== Metabolites identified in a cell pellet extract of the cyanobacterium Nodularia sphaerocarpa PCC 7804 ==

Nodularia is a genus of filamentous, heterocyst-forming cyanobacteria, some of which make the hepatotoxin nodularin. Cells of N. sphaerocarpa PCC 7804 were grown in culture, pelleted and extracted, then analysed by reversed-phase LC-MS/MS. This was part of a screen for compounds that bind chymotrypsin. Identifications are library matches of fragment spectra.

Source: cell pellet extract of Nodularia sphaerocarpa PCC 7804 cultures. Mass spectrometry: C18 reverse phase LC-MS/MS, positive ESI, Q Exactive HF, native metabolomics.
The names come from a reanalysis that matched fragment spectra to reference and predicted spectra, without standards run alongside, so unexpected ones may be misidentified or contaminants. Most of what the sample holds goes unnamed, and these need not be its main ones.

AMP
Arginine
Ergothioneine
gamma-Glutamylmethionine
Lumichrome

The matches are mostly common primary metabolites, such as AMP and arginine. Ergothioneine and the riboflavin breakdown product lumichrome were also matched. Library matching from a single run captures only a small and uneven part of the extract.